Title: Trypanosoma cruzi C4B63_19g185 (Isocitrate dehydrogenase)

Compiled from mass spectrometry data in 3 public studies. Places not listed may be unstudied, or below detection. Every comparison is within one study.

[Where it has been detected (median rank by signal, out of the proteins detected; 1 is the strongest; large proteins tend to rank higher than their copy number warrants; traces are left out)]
- cultured cells (Trypanosoma cruzi with Rattus norvegicus)  rank 130 of 3100 (1 study)
- cultured cells  rank 210 of 3200 (1 study)
- trypomastigotes  rank 200 of 2300 (1 study)

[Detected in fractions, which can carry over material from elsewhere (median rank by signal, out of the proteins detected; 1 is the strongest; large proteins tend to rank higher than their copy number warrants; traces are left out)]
- cultured cells, soluble fraction  rank 130 of 2000 (1 study)

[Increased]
- metacyclic trypomastigotes vs epimastigotes [Trypanosoma cruzi Sylvio X10 metacyclic trypomastigotes purified from culture vs Trypanosoma cruzi Sylvio X10 epimastigotes from axenic culture]: 1.7× (n=4)
- amastigotes vs epimastigotes [Trypanosoma cruzi Sylvio X10 amastigotes purified from infected H9-C2 cardiomyocyte cultures vs Trypanosoma cruzi Sylvio X10 epimastigotes from axenic culture]: 1.4× (n=4)
- cell-derived trypomastigotes vs epimastigotes [Trypanosoma cruzi Sylvio X10 cell culture-derived trypomastigotes from infected H9-C2 cardiomyocyte cultures vs Trypanosoma cruzi Sylvio X10 epimastigotes from axenic culture]: 1.4× (n=4)